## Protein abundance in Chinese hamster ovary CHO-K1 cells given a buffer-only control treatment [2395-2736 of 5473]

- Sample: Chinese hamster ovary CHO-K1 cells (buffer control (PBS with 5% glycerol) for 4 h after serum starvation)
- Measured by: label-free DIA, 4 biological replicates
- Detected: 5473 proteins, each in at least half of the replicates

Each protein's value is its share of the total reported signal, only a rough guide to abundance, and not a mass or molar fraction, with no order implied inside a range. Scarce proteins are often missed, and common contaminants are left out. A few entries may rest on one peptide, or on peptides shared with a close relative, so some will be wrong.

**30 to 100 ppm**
- AARS (Alanine--tRNA ligase) [G3HC79]
- Acads (short-chain acyl-CoA dehydrogenase) [G3HI59]
- Agpat4 (1-acyl-sn-glycerol-3-phosphate acyltransferase delta) [G3HGQ9]
- Antxr2 (Anthrax toxin receptor) [G3I1L1]
- Apip (Methylthioribulose-1-phosphate dehydratase) [G3GYY9]
- Camk1 (Calcium/calmodulin-dependent protein kinase I) [G3GX92]
- Cdk5 (Cell division protein kinase 5) [G3HB69]
- Cdk9 (Cell division protein kinase 9) [G3HV08]
- Cggbp1 (CGG triplet repeat-binding protein 1) [G3GYF2]
- Ciao2b (Cytosolic iron-sulfur assembly component 2B) [G3I775]
- Cops7b (COP9 signalosome complex subunit 7b) [G3IH48]
- Creld1 (protein disulfide-isomerase) [G3GX32]
- Cttnbp2nl (CTTNBP2 N-terminal like) [G3IKU2]
- CUNH12orf57 (Protein C10) [G3GUQ4]
- Cwc25 (CWC25 spliceosome-associated protein) [G3H5W3]
- Dcp1a (5'-(N(7)-methylguanosine 5'-triphospho)-[mRNA] hydrolase) [G3GUU4]
- Ddr2 (receptor protein-tyrosine kinase) [G3HQK4]
- Dhx38 (RNA helicase) [G3HAH5]
- Dnajc17 (DnaJ heat shock protein family (Hsp40) member C17) [G3HYR8]
- Dnajc24 (DnaJ heat shock protein family (Hsp40) member C24) [G3GZA5]
- Dnase2 (Deoxyribonuclease-2-alpha) [G3HCX3]
- Elmo2 (Engulfment and cell motility 2) [G3H8U1]
- Eloc (Elongin-C) [G3H9C9]
- Emc4 (ER membrane protein complex subunit 4) [G3HIG8]
- Fam234a (Family with sequence similarity 234, member A) [G3HBS0]
- Flot2 (Flotillin) [G3I7X1]
- Fntb (Protein farnesyltransferase subunit beta) [G3HCE1]
- Fut11 (Alpha-(1,3)-fucosyltransferase) [G3GWP2]
- gag (Gag polyprotein) [G3GSE2]
- Gipc1 (GIPC PDZ domain containing family, member 1) [G3HD20]
- Gmppa (GDP-mannose pyrophosphorylase A) [G3I624]
- Gnl2 (Nucleolar GTP-binding protein 2) [G3HE17]
- Gnl3l (Guanine nucleotide binding protein nucleolar 3 like) [G3H7T0]
- Golga5 (Golgin subfamily A member 5) [G3I1H4]
- Grn (Granulins) [G3HLK3]
- Gtf3c4 (General transcription factor 3C polypeptide 4) [G3IFQ2]
- Gtf3c5 (General transcription factor 3C polypeptide 5) [G3IIM7]
- H671_1g2830 (Small ribosomal subunit protein mS31) [G3HHK0]
- H671_1g3186 (Pre-mRNA-splicing factor SPF27) [G3HQH4]
- H671_3g10081 (RNA binding motif protein 4) [G3I4K9]
- H671_3g11288 (Tumor necrosis factor receptor type 1-associated DEATH domain protein) [G3HZK4]
- H671_3g8826 (RNA helicase) [G3H166]
- H671_4g12064 (Procollagen C-endopeptidase enhancer 1) [G3I664]
- H671_4g12472 (Putative suppressor of SWI4 1 like protein) [G3H6E2]
- Helb (DNA helicase B) [G3GY12]
- I79_000038 (La-related protein 4B) [G3GR95]
- I79_000047 (Protein enabled-like) [G3GRA4]
- I79_000080 (Rab3 GTPase-activating protein non-catalytic subunit) [G3GRD7]
- I79_000174 (Disintegrin and metalloproteinase domain-containing protein 10) [G3GRM2]
- I79_000354 (ATP-binding cassette sub-family F member 2) [G3GS44]
- I79_000575 (Renin receptor) [G3GSG4]
- I79_000655 (Integrin beta) [G3GSN8]
- I79_000906 (NADP-dependent malic enzyme) [G3GTC7]
- I79_000944 (Large ribosomal subunit protein mL62) [G3GTG0]
- I79_001024 (Ephrin-B2) [G3GTN7]
- I79_001052 (U3 small nucleolar RNA-associated protein 6-like) [G3GTR4]
- I79_001208 (Replication factor C subunit 5) [G3GU57]
- I79_001212 (Serine/threonine-protein kinase TAO3) [G3GU61]
- I79_001225 (Ras-related protein Rab-35) [G3GU73]
- I79_001266 (Cytoplasmic dynein 1 intermediate chain 2) [G3GUB2]
- I79_001409 (procollagen-proline 3-dioxygenase) [G3GUP2]
- I79_001551 (Kinesin-like protein) [G3GV24]
- I79_001692 (Sorting nexin-8) [G3GVF5]
- I79_001796 (Translation initiation factor eIF2 assembly protein) [G3GVP9]
- I79_001845 (Geranylgeranyl transferase type-2 subunit beta) [G3GVU4]
- I79_002058 (Ellis-van Creveld syndrome protein-like) [G3GWD7]
- I79_002173 (Zinc finger SWIM domain-containing protein KIAA0913) [G3GWP4]
- I79_002217 (Negative elongation factor D) [G3GWT5]
- I79_002350 (Protein BRICK1) [G3GX38]
- I79_002362 (Protein ALO17) [G3GX50]
- I79_002486 (BEN domain-containing protein 3) [G3GXJ4]
- I79_002799 (Mitochondrial 2-oxoglutarate/malate carrier protein) [G3GYC4]
- I79_002967 (Putative E3 ubiquitin-protein ligase HECTD3) [G3GYR1]
- I79_003445 (DNA-directed RNA polymerase subunit beta) [G3GZZ7]
- I79_003608 (COMM domain-containing protein 4) [G3H0F3]
- I79_003632 (3'-5' exoribonuclease 1) [G3H0H5]
- I79_003961 (A kinase anchor protein 1, mitochondrial) [G3H1D6]
- I79_004008 (ASH2 like histone lysine methyltransferase complex subunit) [G3H1I3]
- I79_004160 (Pumilio homolog 1) [G3H1X1]
- I79_004174 (YTH domain-containing family protein) [G3H1Y2]
- I79_004459 (NF-kappa-B inhibitor-like protein 2) [G3H2P1]
- I79_004639 (Ras GTPase-activating-like protein IQGAP2) [G3H331]
- I79_004653 (Inositol 1,4,5-trisphosphate receptor) [G3H344]
- I79_004790 (Bifunctional arginine demethylase and lysyl-hydroxylase JMJD6) [G3H3H3]
- I79_004806 (Guanine nucleotide exchange factor MSS4) [G3H3L8]
- I79_004908 (Protein-L-isoaspartate(D-aspartate) O-methyltransferase) [G3H3S4]
- I79_004950 (TATA-binding protein-associated factor 172) [G3H3W0]
- I79_004952 (E3 ubiquitin-protein ligase MARCH5) [G3H3W2]
- I79_004978 (NADH dehydrogenase [ubiquinone] 1 beta subcomplex subunit 11, mitochondrial) [G3H3Y5]
- I79_005096 (RNA polymerase II elongation factor ELL) [G3H496]
- I79_005223 (CDGSH iron-sulfur domain-containing protein 2) [G3H4L8]
- I79_005224 (Ubiquitin-conjugating enzyme E2 D1) [G3H4L9]
- I79_005285 (NADH dehydrogenase [ubiquinone] 1 alpha subcomplex subunit 10, mitochondrial) [G3H4S4]
- I79_005377 (Talin-2) [G3H510]
- I79_005437 (Prolyl 4-hydroxylase subunit alpha-2) [G3H565]
- I79_005869 (Queuine tRNA-ribosyltransferase) [G3H6B4]
- I79_005935 (Fibronectin type III domain-containing protein 3B) [G3H6H5]
- I79_006097 (Utrophin) [G3H6X6]
- I79_006168 (non-specific serine/threonine protein kinase) [G3H742]
- I79_006246 (WD repeat and HMG-box DNA-binding protein 1) [G3H7B6]
- I79_006361 (Cytochrome c oxidase assembly protein COX20, mitochondrial) [G3H7M6]
- I79_006372 (Protein ELYS) [G3H7N7]
- I79_006401 (Protein FAM45) [G3H7R3]
- I79_006661 (Ubiquitin carboxyl-terminal hydrolase) [G3H8G1]
- I79_006843 (Uncharacterized protein C21orf70-like) [G3H8Z4]
- I79_006855 (Periodic tryptophan protein 2-like) [G3H8W8]
- I79_006863 (Prostaglandin F2 receptor negative regulator) [G3H902]
- I79_007064 (F-actin-capping protein subunit alpha) [G3H9J0]
- I79_007146 (ER degradation-enhancing alpha-mannosidase-like 3) [G3H9R6]
- I79_007194 (ADP-ribosylhydrolase ARH3) [G3H9W3]
- I79_007221 (Methionine adenosyltransferase 2 subunit beta) [G3H9Y8]
- I79_007244 (18S rRNA (guanine-N(7))-methyltransferase) [G3HA07]
- I79_007433 (Glycogen synthase kinase-3 beta) [G3HAI0]
- I79_007476 (Progressive ankylosis protein) [G3HAL7]
- I79_007495 (E3 ubiquitin-protein ligase) [G3HAN9]
- I79_007675 (GTP-binding protein Rheb) [G3HB55]
- I79_008020 (Pre-B-cell leukemia transcription factor-interacting protein 1) [G3HC70]
- I79_008035 (HCLS1-associated protein X-1) [G3HBZ7]
- I79_008209 (tRNA-dihydrouridine(47) synthase) [G3HCJ8]
- I79_008349 (UV excision repair protein RAD23) [G3HCY1]
- I79_008629 (Sperm-specific antigen 2-like) [G3HDP3]
- I79_008661 (Activator of basal transcription 1) [G3HDR8]
- I79_008723 (Leucine-rich repeat-containing protein 16A) [G3HDV7]
- I79_008760 (Zinc finger protein 277) [G3HDZ1]
- I79_008774 (phosphoinositide 5-phosphatase) [G3HE05]
- I79_008800 (DnaJ homolog subfamily C member 2) [G3HE29]
- I79_008833 (TIP41-like protein) [G3HE59]
- I79_008968 (Putative transcription factor PML) [G3HEI4]
- I79_008999 (Glucosamine-6-phosphate isomerase) [G3HEL2]
- I79_009055 (Citrate transport protein) [G3HER1]
- I79_009149 (Cell division cycle protein 23-like) [G3HEZ7]
- I79_009348 (CMP-N-acetylneuraminate-beta-galactosamide-alpha-2, 3-sialyltransferase) [G3HFJ0]
- I79_009504 (Stromal cell-derived factor 2-like protein 1) [G3HFY6]
- I79_009877 (ADP-ribosylation factor GTPase-activating protein 1) [G3HGY3]
- I79_010243 (Peroxisomal multifunctional enzyme type 2) [G3HHY2]
- I79_010386 (Selenocysteine-specific elongation factor) [G3HIC6]
- I79_010465 (Autocrine motility factor receptor) [G3HIJ4]
- I79_010511 (Lysine-specific histone demethylase) [G3HIN6]
- I79_010513 (Leucine zipper protein 1) [G3HIN8]
- I79_010593 (Coiled-coil domain-containing protein 85C) [G3HIW5]
- I79_010735 (Ribosomal protein S6 kinase) [G3HJ94]
- I79_010857 (DNA-directed RNA polymerase subunit) [G3HJK9]
- I79_010933 (Polynucleotide phosphorylase 1) [G3HJT2]
- I79_011045 (Afadin) [G3HK27]
- I79_011073 (Lysosome-associated membrane glycoprotein 1) [G3HK56]
- I79_011090 (Negative elongation factor A) [G3HK73]
- I79_011203 (Partitioning defective 3-like) [G3HKH7]
- I79_011218 (Protein IWS1-like) [G3HKJ1]
- I79_011362 (Polypeptide N-acetylgalactosaminyltransferase) [G3HKX9]
- I79_011366 (Plasma membrane calcium-transporting ATPase 1) [G3HKY3]
- I79_011367 (Plasma membrane calcium-transporting ATPase 1) [G3HKY4]
- I79_011715 (V-type proton ATPase subunit a) [G3HLX1]
- I79_011813 (Protein Wiz) [G3HM65]
- I79_011831 (Sister chromatid cohesion protein PDS5-like B) [G3HM82]
- I79_011926 (Amyloid-beta A4 protein) [G3HMG4]
- I79_012073 (hydroxymethylglutaryl-CoA lyase) [G3HMV6]
- I79_012101 (glyceraldehyde-3-phosphate dehydrogenase (phosphorylating)) [G3HMX1]
- I79_012155 (Dynactin subunit 3) [G3HN24]
- I79_012552 (Ribosomal RNA-processing protein 42) [G3HP48]
- I79_012608 (2,4-dienoyl-CoA reductase, mitochondrial) [G3HPA0]
- I79_012756 (Calcium load-activated calcium channel) [G3HPP1]
- I79_012889 (Thymosin beta-10) [G3HQ02]
- I79_012894 (Transcription factor AP-2 beta) [G3HQ06]
- I79_013122 (Nuclear transcription factor Y subunit beta) [G3HQL7]
- I79_013158 (Putative pre-mRNA-splicing factor ATP-dependent RNA helicase DHX16) [G3HQQ3]
- I79_013181 (Bromodomain-containing protein 2) [G3HQS5]
- I79_013187 (ABC-type antigen peptide transporter) [G3HQT1]
- I79_013257 (Cytoplasmic aconitate hydratase) [G3HQZ8]
- I79_013357 (Golgi SNAP receptor complex member 1) [G3HR92]
- I79_013607 (Peroxisomal carnitine O-octanoyltransferase) [G3HRY2]
- I79_013713 (Large ribosomal subunit protein mL42) [G3HS87]
- I79_013826 (Nuclear factor 1 C-type) [G3HSJ3]
- I79_013906 (Nucleoporin SEH1) [G3HSR1]
- I79_013987 (V-type proton ATPase subunit H) [G3HSY7]
- I79_014005 (L-lactate dehydrogenase A chain) [G3HT05]
- I79_014196 (Nucleoredoxin) [G3HTH1]
- I79_014208 (Putative G-protein coupled receptor 111) [G3HTI3]
- I79_014308 (mRNA turnover protein 4-like) [G3HTT0]
- I79_014595 (Lysosomal Pro-X carboxypeptidase) [G3HUI4]
- I79_014657 (Uncharacterized protein C7orf50-like) [G3HUP4]
- I79_014664 (UPF0363 protein C7orf20-like) [G3HUQ0]
- I79_014678 (Serum response factor-binding protein 1) [G3HUR3]
- I79_014768 (Pleckstrin-likey domain-containing family O member 2) [G3HUZ5]
- I79_014846 (Golgi resident protein GCP60) [G3HV69]
- I79_014941 (WD repeat and SOF domain-containing protein 1) [G3HVF4]
- I79_015010 (E3 ubiquitin-protein ligase makorin-2) [G3HVN2]
- I79_015198 (Phosphatidylinositol 5-phosphate 4-kinase type-2 gamma) [G3HW50]
- I79_015259 (Charged multivesicular body protein 1b-2) [G3HWA6]
- I79_015441 (Phosphatidylinositol-3-phosphatase SAC1) [G3HWS9]
- I79_015674 (Ras-related protein Rab-23) [G3HXF2]
- I79_015757 (Chromatin assembly factor 1 subunit B) [G3HXM9]
- I79_015758 (Protein dopey-2) [G3HXN0]
- I79_016081 (DNA polymerase) [G3HYF3]
- I79_016109 (Uncharacterized protein) [G3HYH6]
- I79_016110 (Large ribosomal subunit protein eL28) [G3HYH7]
- I79_016163 (Coagulation factor V) [G3HYM2]
- I79_016214 (Regulator of microtubule dynamics protein 3) [G3HYS3]
- I79_016437 (Helicase SKI2W) [G3HZD7]
- I79_016494 (protein-serine/threonine phosphatase) [G3HZI9]
- I79_016822 (Ribosomal RNA-processing protein 7-like A) [G3I0E0]
- I79_016897 (non-specific serine/threonine protein kinase) [G3I0K9]
- I79_016912 ([tau protein] kinase) [G3I0M4]
- I79_017054 (Mitochondrial import receptor subunit TOM6-like) [G3I111]
- I79_017193 (Propionyl-CoA carboxylase beta chain, mitochondrial) [G3I1E0]
- I79_017303 (Isochorismatase domain-containing protein 1) [G3I1P0]
- I79_017496 (Protein YIPF5) [G3I270]
- I79_017694 (Serine/threonine-protein phosphatase 2B catalytic subunit beta isoform) [G3I2Q1]
- I79_017776 (CCR4-NOT transcription complex subunit 1) [G3I2X9]
- I79_017983 (DNA-directed RNA polymerases I, II, and III subunit RPABC5) [G3I3H5]
- I79_018024 (ubiquitinyl hydrolase 1) [G3I3L5]
- I79_018150 (NADH dehydrogenase [ubiquinone] iron-sulfur protein 8, mitochondrial) [G3I3X9]
- I79_018234 (cysteine-S-conjugate beta-lyase) [G3I459]
- I79_018293 (Something about silencing protein 10) [G3I4B7]
- I79_018424 (Breast cancer anti-estrogen resistance protein 1) [G3I4P1]
- I79_018635 (Protein Red) [G3I591]
- I79_018647 (Exosome complex component RRP45) [G3I5A2]
- I79_018911 (Early endosome antigen 1) [G3I600]
- I79_019024 (Methylmalonyl-CoA mutase, mitochondrial) [G3I6B2]
- I79_019241 (Tapasin) [G3I6W3]
- I79_019275 (Protein transport protein sec16) [G3I6Z5]
- I79_019430 (Focal adhesion kinase 1) [G3I7E2]
- I79_019605 (Mannosyl-oligosaccharide glucosidase) [G3I7V6]
- I79_019629 (Carboxylic ester hydrolase) [G3I7X7]
- I79_019704 (Anaphase-promoting complex subunit 4) [G3I846]
- I79_019705 (Anaphase-promoting complex subunit 4) [G3I847]
- I79_019844 (Ribosome biogenesis regulatory protein-like) [G3I8H1]
- I79_019885 (Signal recognition particle 54 kDa protein) [G3I8K9]
- I79_020097 (RING-type E3 ubiquitin transferase) [G3I962]
- I79_020426 (receptor protein-tyrosine kinase) [G3IA10]
- I79_021319 (14-3-3 protein theta) [G3ICC6]
- I79_022396 (Thyroid receptor-interacting protein 11) [G3IF79]
- I79_022871 (WW domain-binding protein 4) [G3IGF6]
- I79_022875 (Conserved oligomeric Golgi complex subunit 7) [G3IGG2]
- I79_023056 (Sterol-4-alpha-carboxylate 3-dehydrogenase, decarboxylating) [G3IGX9]
- I79_023377 (HECT-type E3 ubiquitin transferase) [G3IHS1]
- I79_023549 (Sterol-4-alpha-carboxylate 3-dehydrogenase, decarboxylating) [G3II81]
- I79_023780 (ADP-ribosylation factor-binding protein GGA2) [G3IIV2]
- I79_023845 (Large ribosomal subunit protein mL49) [G3IJ15]
- I79_024032 (Phosphomannomutase) [G3IJJ7]
- I79_024061 (ubiquitinyl hydrolase 1) [G3IJM5]
- I79_024086 (COBW domain-containing protein 1) [G3IJQ0]
- I79_024129 (Rho GTPase-activating protein 18) [G3IJU2]
- I79_024257 (UPF0518 protein FAM160B1) [G3IK64]
- I79_024414 (Lipid scramblase CLPTM1L) [G3IKL1]
- I79_024485 (THO complex subunit 2) [G3IKT2]
- I79_024581 (Exocyst complex component 3) [G3IL21]
- I79_024686 (carnosine N-methyltransferase) [G3ILC2]
- I79_024687 (NGFI-A-binding protein 1) [G3ILC3]
- I79_024719 (NADH dehydrogenase [ubiquinone] iron-sulfur protein 6, mitochondrial) [G3ILF4]
- I79_024771 (NF-X1-type zinc finger protein NFXL1) [G3ILK3]
- I79_025179 (Diphthine synthase) [G3IMN8]
- I79_025546 (CMP-N-acetylneuraminate-beta-galactosamide-alpha-2,3-sialyltransferase 1) [G3INL9]
- I79_025719 (Tight junction protein ZO-2) [G3IP18]
- I79_025787 (WD repeat-containing protein 3) [G3IP83]
- I79_025824 (SWI/SNF-related matrix-associated actin-dependent regulator chromatin subfamily E member 1) [G3IPB8]
- I79_025930 (Uncharacterized protein KIAA1267) [G3IPL4]
- I79_025948 (Coiled-coil domain-containing protein 137) [G3IPN0]
- I79_026069 (60S ribosomal protein L18a) [G3IPY4]
- Idh3g (Isocitrate dehydrogenase) [G3HSW9]
- Jagn1 (Protein jagunal homolog 1) [G3GXA5]
- Lclat1 (Lysocardiolipin acyltransferase 1) [G3GW77]
- Lcmt1 (Leucine carboxyl methyltransferase 1) [G3II57]
- Lig3 (DNA ligase) [G3GTU1]
- LOC100750381 (Absent in melanoma 2) [G3H811]
- LOC100753259 (Tubulin-specific chaperone cofactor E-like protein) [G3IAU6]
- LOC100761465 (Cytochrome c oxidase assembly factor 3) [G3HLY8]
- LOC100762189 (Lanosterol 14-alpha demethylase) [G3GXG4]
- Lrrc57 (Leucine rich repeat containing 57) [G3H0X2]
- Lss (Terpene cyclase/mutase family member) [G3H8Y0]
- Luc7l (Putative RNA-binding protein Luc7-like 1) [G3HBR9]
- Mafg (Transcription factor MafG) [G3GXB7]
- Mak16 (Protein MAK16 homolog) [G3H056]
- Mars2 (Methionine--tRNA ligase, mitochondrial) [G3HL10]
- Mdc1 (Mediator of DNA damage checkpoint protein 1) [G3HQP9]
- Med1 (Mediator of RNA polymerase II transcription subunit 1) [G3H5X2]
- Mettl16 (U6 small nuclear RNA (adenine-(43)-N(6))-methyltransferase) [G3HVB9]
- Mfap1 (Microfibrillar-associated protein 1) [G3H0T7]
- Mrfap1 (MORF4 family-associated protein 1) [G3GWD2]
- Mrpl11 (Large ribosomal subunit protein uL11m) [G3I2H2]
- Mrpl19 (Large ribosomal subunit protein bL19m) [G3H0P3]
- Mrpl4 (Large ribosomal subunit protein uL4m) [G3H6D5]
- Mrpl48 (39S ribosomal protein L48, mitochondrial) [G3I9W5]
- Mrps11 (28S ribosomal protein S11, mitochondrial) [G3IHZ9]
- Ndc1 (Nucleoporin NDC1) [G3GTM5]
- Ndufb5 (NADH dehydrogenase [ubiquinone] 1 beta subcomplex subunit 5, mitochondrial) [G3I1D5]
- Ndufv1 (NADH dehydrogenase [ubiquinone] flavoprotein 1, mitochondrial) [G3I3Y5]
- Nek7 (NEK6-subfamily protein kinase) [G3HM24]
- Nfatc2ip (NFATC2-interacting protein) [G3I7M7]
- Nsun4 (5-cytosine rRNA methyltransferase NSUN4) [G3GYM9]
- Nt5c3b (5'-nucleotidase) [G3HLV2]
- Ormdl2 (ORM1-like protein) [G3HRL3]
- Ormdl3 (ORM1-like protein) [G3INW0]
- Os9 (Endoplasmic reticulum lectin) [G3HW54]
- Osbpl2 (Oxysterol-binding protein) [G3HGW3]
- Pdcl3 (Phosducin-like protein 3) [G3HHK4]
- Pdk3 (Protein-serine/threonine kinase) [G3HQ51]
- Pld3 (5'-3' exonuclease PLD3) [G3HNQ5]
- POFUT1 (GDP-fucose protein O-fucosyltransferase 1) [P83337]
- Pop7 (Ribonuclease P protein subunit p20) [G3I674]
- Ppfia1 (Liprin-alpha-1) [G3HQ70]
- Ppig (peptidylprolyl isomerase) [G3GU87]
- Ppip5k2 (Inositol hexakisphosphate and diphosphoinositol-pentakisphosphate kinase) [G3HQD2]
- Ppp1r8 (Nuclear inhibitor of protein phosphatase 1) [G3H203]
- Prkag1 (5'-AMP-activated protein kinase subunit gamma-1) [G3I6J0]
- Pudp (Haloacid dehalogenase-like hydrolase domain-containing protein 1A) [G3HJM4]
- Pxdn (Peroxidasin) [G3HBI1]
- QTRT2 (Queuine tRNA-ribosyltransferase accessory subunit 2) [G3H071]
- Racgap1 (Rac GTPase-activating protein 1) [G3HX62]
- Rbbp5 (Retinoblastoma binding protein 5, histone lysine methyltransferase complex subunit) [G3HAX2]
- Rbpj (Recombining binding protein suppressor of hairless) [G3ICG1]
- Recql (ATP-dependent DNA helicase) [G3HH18]
- Rnaseh2a (Ribonuclease) [G3HCX0]
- Rpp38 (Ribonuclease P protein subunit p38) [G3GVS1]
- Scaf11 (Protein SCAF11 isoform X1) [G3I804]
- Scamp5 (Secretory carrier-associated membrane protein) [G3I831]
- SDHAF2 (Succinate dehydrogenase assembly factor 2, mitochondrial) [G3IER1]
- Setd3 (protein-histidine N-methyltransferase) [G3HIW3]
- Slc25a22 (Mitochondrial glutamate carrier 1) [G3I3H0]
- Slc30a7 (Zinc transporter) [G3ID61]
- Slc38a2 (Sodium-coupled neutral amino acid symporter 2) [G3I5M1]
- Spc25 (Kinetochore protein SPC25) [G3GU82]
- Spin1 (Spindlin-1) [G3IF87]
- Spryd7 (SPRY domain-containing protein 7) [G3HTD4]
- Tab2 (Mitogen-activated protein kinase kinase kinase 7-interacting protein 2) [G3H3T2]
- Tagln (Transgelin) [G3IAK1]
- Timm17b (Mitochondrial import inner membrane translocase subunit TIM17) [G3HNC9]
- Timm21 (Mitochondrial import inner membrane translocase subunit Tim21) [G3IBV8]
- Tmem115 (Transmembrane protein 115) [G3H8B8]
- Tmem167a (Protein kish) [G3HIY0]
- Tom1 (Target of Myb protein 1) [G3IAI7]
- Trmt6 (tRNA (adenine(58)-N(1))-methyltransferase non-catalytic subunit TRM6) [G3GSC9]
- Tspo (Translocator protein) [G3HXT9]
- Tubgcp3 (Gamma-tubulin complex component 3) [G3HK64]
- Ubl7 (Ubiquitin-like 7 (bone marrow stromal cell-derived)) [G3HEH6]
- Vps16 (Vacuolar protein sorting-associated protein 16 homolog) [G3H445]
- Vwa8 (Uncharacterized protein KIAA0564-like) [G3HGT4]
- Washc1 (WAS protein family-like 1) [G3HZ24]
- Washc2 (Family with sequence similarity 21, member C) [G3HVM3]
- Wdr48 (WD repeat-containing protein 48) [G3HQW1]
- Wipi2 (WD repeat domain phosphoinositide-interacting protein 2) [G3GVD7]
- Zc3h14 (Zinc finger CCCH domain-containing protein 14) [G3HBF7]
- Zfand6 (AN1-type zinc finger protein 6) [G3IHH7]